Xenopus laevis Uncharacterized protein (Rif1)

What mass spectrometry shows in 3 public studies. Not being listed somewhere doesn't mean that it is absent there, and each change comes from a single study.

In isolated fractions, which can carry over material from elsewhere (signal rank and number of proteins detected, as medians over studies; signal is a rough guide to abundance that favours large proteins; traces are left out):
* egg extract, chromatin [#100 of 1100 (2 studies, 96 to 110)]

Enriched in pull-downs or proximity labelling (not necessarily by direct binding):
* antibody pull-downs from Xenopus laevis egg extract; SCAI-C antibody pull-down vs control IgG: 5.2-fold (n=4)
* DNA-bead pull-downs from Xenopus laevis egg extract; DNA beads vs control: 8.4-fold (n=4)